**Phosphoribosyl pyrophosphate synthase-associated protein 1 (Prpsap1) in Mus musculus (entries 1 to 175 of 351)**

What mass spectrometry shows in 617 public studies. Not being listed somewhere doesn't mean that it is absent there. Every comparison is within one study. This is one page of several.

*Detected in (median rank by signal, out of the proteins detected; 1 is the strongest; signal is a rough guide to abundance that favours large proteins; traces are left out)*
• MIN6 cells; no. 460 of 8300 (1 study)
• E0771 cells; no. 580 of 6000 (1 study)
• Pfa1 cells; no. 510 of 4100 (1 study)
• lung adenocarcinoma cells; no. 700 of 5500 (1 study)
• blood plasma; no. 270 of 760 (3 studies, 190 to 1500)
• pancreatic cancer cells; no. 880 of 7100 (1 study)
• lens fiber cells; no. 520 of 2300 (1 study)
• reticulocytes; no. 500 of 2000 (1 study)
• LM3 cells; no. 860 of 5800 (1 study)
• gastruloids; no. 950 of 5000 (1 study)
• rectus femoris muscle; no. 710 of 2700 (1 study)
• cardiac endothelial cells; no. 640 of 2100 (1 study)
• cecum; no. 940 of 4200 (1 study)
• adipose tissue; no. 1200 of 6500 (1 study)
• pluripotent stem cells; no. 1200 of 7000 (1 study)
• spinal cord neural stem cells; no. 1100 of 5400 (1 study)
• blastocyst; no. 1000 of 4300 (2 studies, 450 to 1600)
• ML-1 cells; no. 1300 of 7000 (1 study)
• thoracic aorta; no. 1400 of 7900 (1 study)
• large intestine; no. 1400 of 7300 (1 study)
• lung fibroblasts; no. 1400 of 7100 (1 study)
• thymus; no. 1500 of 7800 (3 studies, 1300 to 1800)
• LLC cells; no. 1200 of 5500 (1 study)
• neuroblastoma tumor; no. 1600 of 8200 (2 studies, 1400 to 1700)
• intestinal epithelial cells; no. 1500 of 7300 (1 study)
• cancer-associated fibroblasts; no. 1300 of 5500 (1 study)
• head; no. 1300 of 5800 (1 study)
• preCFU-E bone marrow progenitors; no. 1200 of 4400 (1 study)
• intestine; no. 1600 of 7600 (3 studies, 1500 to 3200)
• Th2 cells; no. 1500 of 7200 (2 studies, 1400 to 1600)
• B16 cells; no. 1400 of 5600 (1 study)
• somites; no. 1600 of 7500 (1 study)
• natural killer cells; no. 1200 of 4600 (2 studies, 1100 to 1400)
• anterior presomitic mesoderm; no. 1600 of 7500 (1 study)
• embryo; no. 1400 of 5700 (1 study)
• C2C12 cells; no. 1600 of 7200 (1 study)
• pancreas; no. 1600 of 7000 (3 studies, 1200 to 1800)
• posterior presomitic mesoderm; no. 1600 of 7400 (1 study)
• naive CD4+ T cells; no. 1100 of 3500 (4 studies, 600 to 1700)
• pancreatic cancer organoids; no. 1400 of 5100 (1 study)
• ileum; no. 1200 of 3800 (2 studies, 1000 to 1400)
• intestinal organoids; no. 1300 of 4600 (3 studies, 1100 to 1400)
• spinal cord macrophages; no. 1800 of 8400 (1 study)
• marginal zone B cells; no. 1400 of 4900 (1 study)
• splenic marginal zone B cells; no. 1400 of 4900 (1 study)
• nucleus pulposus; no. 1300 of 4300 (1 study)
• nucleus accumbens; no. 1200 of 3500 (2 studies, 990 to 1300)
• embryonic stem cells; no. 1400 of 4900 (26 studies, middle half 1100 to 1900)
• granulosa cells; no. 1100 of 3200 (1 study)
• proximal colon; no. 1500 of 5900 (1 study)
• Ba/F3 cells; no. 1400 of 4900 (3 studies)
• Neuro-2a cells; no. 1700 of 6900 (3 studies, 630 to 2200)
• induced regulatory T cells; no. 1200 of 3800 (1 study)
• NIH-3T3 cells; no. 1300 of 4300 (9 studies, middle half 780 to 1700)
• γδT17 cells; no. 1600 of 6100 (1 study)
• activated B cells; no. 1800 of 7800 (2 studies, 1300 to 2300)
• liver sinusoidal endothelial cells; no. 1600 of 6500 (1 study)
• hematopoietic progenitor cells; no. 1700 of 6600 (1 study)
• jejunum; no. 1500 of 5400 (3 studies, 900 to 1600)
• bEnd.3 cells; no. 1500 of 5300 (2 studies, 1200 to 1800)
• Th17 cells; no. 1100 of 3100 (1 study)
• mIMCD-3 cells; no. 1500 of 5100 (2 studies, 1100 to 1800)
• CD8+ T cells; no. 1700 of 6500 (14 studies, middle half 1100 to 1900)
• iKras PDAC cells; no. 1500 of 5100 (1 study)
• small cell lung cancer cells; no. 1600 of 5700 (1 study)
• small intestine; no. 1600 of 6000 (2 studies, 1500 to 1800)
• retinal progenitor cells; no. 1500 of 4700 (1 study)
• embryonic cerebral cortex; no. 1700 of 6200 (2 studies, 1600 to 1800)
• dentate gyrus; no. 1300 of 3800 (2 studies, 760 to 1900)
• preMegE bone marrow progenitors; no. 1400 of 4200 (1 study)
• mammary tumor cells; no. 1100 of 2700 (1 study)
• hypothalamus; no. 1700 of 6200 (6 studies, 800 to 2600)
• colon crypt stem cells; no. 880 of 1600 (1 study)
• CT26 cells; no. 1000 of 2100 (1 study)
• frontal cortex; no. 1600 of 5400 (2 studies, 1200 to 2100)
• thalamus; no. 2100 of 8800 (1 study)
• neural progenitor cells; no. 1500 of 4600 (2 studies, 1500 to 1600)
• colon absorptive progenitor cells; no. 930 of 1600 (1 study)
• primary neurons; no. 2200 of 9200 (1 study)
• liver; no. 1600 of 4800 (85 studies, middle half 1300 to 1900)
• spermatogonia; no. 1800 of 5900 (2 studies, 1600 to 2000)
• Pfa1 embryonic fibroblasts; no. 1000 of 1900 (1 study)
• splenic CD4+ T cells; no. 970 of 1700 (1 study)
• CD4+ T cells; no. 2000 of 7100 (7 studies, 1300 to 4000)
• Hepa 1-6 cells; no. 1900 of 6100 (2 studies, 1600 to 2100)
• colon; no. 1500 of 3900 (9 studies, middle half 1400 to 1700)
• sperm; no. 1600 of 4200 (3 studies, 1400 to 1700)
• aorta; no. 1500 of 4000 (4 studies, 590 to 2000)
• T cells; no. 1900 of 6100 (3 studies, 1700 to 2100)
• cultured microglia; no. 2100 of 7000 (1 study)
• spleen; no. 1900 of 6300 (12 studies, middle half 1600 to 2200)
• CLU177 cells; no. 1600 of 4100 (1 study)
• lymph node T cells; no. 2100 of 7000 (1 study)
• MPC3 cells; no. 1200 of 2500 (1 study)
• dorsal root ganglion macrophages; no. 1100 of 1900 (1 study)
• distal colon; no. 1900 of 6000 (1 study)
• immortalized macrophages; no. 1700 of 4900 (1 study)
• alveolar type 2 cells; no. 1500 of 3700 (1 study)
• spleen B cells; no. 1900 of 5900 (2 studies, 1600 to 2200)
• C2C12 myoblasts; no. 1000 of 1700 (1 study)
• astrocytes; no. 2100 of 6800 (2 studies, 820 to 3400)
• colon enterocytes; no. 980 of 1500 (1 study)
• neocortex; no. 1800 of 5100 (1 study)
• blood progenitor cells; no. 2300 of 8300 (1 study)
• spleen T cells; no. 1500 of 3300 (1 study)
• pericytes; no. 1800 of 5000 (1 study)
• BV-2 cells; no. 2000 of 6000 (5 studies, 920 to 3500)
• bone marrow pro/pre-B cells; no. 1700 of 4200 (1 study)
• lung tumor; no. 1800 of 5000 (2 studies, 1700 to 2000)
• activated T cells; no. 1200 of 2300 (1 study)
• NCU10K cells; no. 1600 of 3600 (1 study)
• aortic arch; no. 1100 of 1700 (1 study)
• embryonic fibroblasts; no. 1800 of 5000 (25 studies, middle half 1500 to 2400)
• fibroblasts; no. 2100 of 6400 (2 studies, 1700 to 2500)
• stomach; no. 2300 of 7700 (3 studies, 2000 to 2900)
• bone marrow; no. 2100 of 6200 (3 studies, 1300 to 2100)
• muscle satellite cells; no. 1400 of 2700 (1 study)
• 3T3-L1 adipocytes; no. 1400 of 3000 (1 study)
• bone marrow-derived dendritic cells; no. 1500 of 3200 (1 study)
• pancreatic islets; no. 2000 of 5700 (6 studies, 1100 to 2300)
• cerebral cortex; no. 1900 of 4800 (14 studies, middle half 1700 to 2500)
• olfactory bulb; no. 1600 of 3600 (3 studies, 1100 to 2400)
• Y1 cells; no. 1600 of 3400 (1 study)
• cytotoxic T cells; no. 2200 of 6600 (5 studies, 1500 to 2400)
• brainstem; no. 2000 of 5000 (2 studies, 1400 to 2500)
• cardiac outflow tract; no. 2200 of 6200 (1 study)
• B16-F10 cells; no. 2400 of 7400 (1 study)
• corpus callosum; no. 2000 of 5100 (2 studies, 1900 to 2100)
• skin fibroblasts; no. 2000 of 5400 (1 study)
• gonadal adipose tissue; no. 2200 of 6400 (1 study)
• reprogrammed hepatocytes; no. 1700 of 3800 (1 study)
• lung tumor-derived cells; no. 1200 of 1800 (1 study)
• pancreatic epithelial cells; no. 2100 of 5400 (1 study)
• cerebellum; no. 2200 of 6000 (8 studies, middle half 1500 to 3200)
• gastric epithelial cells; no. 1900 of 4400 (1 study)
• activated splenocytes; no. 2000 of 5000 (1 study)
• kidney; no. 2100 of 5800 (17 studies, middle half 2100 to 2600)
• tenocytes; no. 2200 of 6200 (1 study)
• embryo head; no. 2400 of 7400 (1 study)
• brain; no. 2100 of 5600 (37 studies, middle half 1700 to 2400)
• glomerulus; no. 2200 of 6100 (3 studies, 1400 to 4200)
• RAW264.7 cells (Mus musculus with Streptococcus suis); no. 1500 of 2800 (1 study)
• B cells; no. 2400 of 6800 (2 studies, 2000 to 2700)
• testis; no. 2200 of 5500 (8 studies, middle half 1900 to 2400)
• Hoxb8 progenitor cells; no. 2000 of 4800 (1 study)
• GT1-7 cells; no. 1800 of 3700 (1 study)
• 8-cell embryo; no. 1400 of 2400 (1 study)
• peritoneal macrophages; no. 2400 of 6800 (1 study)
• tibialis anterior muscle; no. 1500 of 2800 (1 study)
• quadriceps muscle; no. 2000 of 4700 (2 studies, 1900 to 2200)
• calvarial osteoblasts; no. 2100 of 4800 (1 study)
• immortalized bone marrow-derived macrophages; no. 2200 of 5400 (2 studies)
• CGR8 cells; no. 2300 of 6000 (1 study)
• aortic root; no. 1500 of 2400 (1 study)
• morula; no. 1700 of 3300 (1 study)
• striatum; no. 2300 of 5700 (7 studies, 1000 to 4000)
• lung; no. 2400 of 6000 (16 studies, middle half 1800 to 2600)
• primary hepatocytes; no. 2100 of 4900 (2 studies, 1500 to 2800)
• cortical neurons (Mus musculus with West Nile virus); no. 2100 of 4800 (1 study)
• prefrontal cortex; no. 2300 of 5600 (4 studies, 1600 to 3200)
• cortex; no. 1500 of 2500 (3 studies, 880 to 1900)
• naive CD8+ T cells; no. 2100 of 4700 (2 studies, 1500 to 2800)
• bone marrow monocytes; no. 2000 of 4100 (1 study)
• microglia; no. 2400 of 6100 (8 studies, middle half 2100 to 3100)
• skeletal muscle; no. 1900 of 3600 (9 studies, middle half 1700 to 2300)
• AML cells; no. 2300 of 5600 (1 study)
• KPK cells; no. 1900 of 3700 (1 study)
• superior mesenteric artery; no. 1500 of 2400 (1 study)
• hippocampus; no. 2100 of 4500 (30 studies, middle half 1800 to 2500)
• cortical cultures (Mus musculus with Human alphaherpesvirus 1); no. 2000 of 4100 (1 study)
• hippocampal neurons; no. 2700 of 7300 (2 studies)
• podocytes; no. 2300 of 5500 (2 studies, 2000 to 2600)
• J774A.1 cells; no. 2400 of 5900 (1 study)
• prostate; no. 1800 of 3100 (2 studies, 1600 to 1900)
• ventral tegmental area; no. 1800 of 3200 (1 study)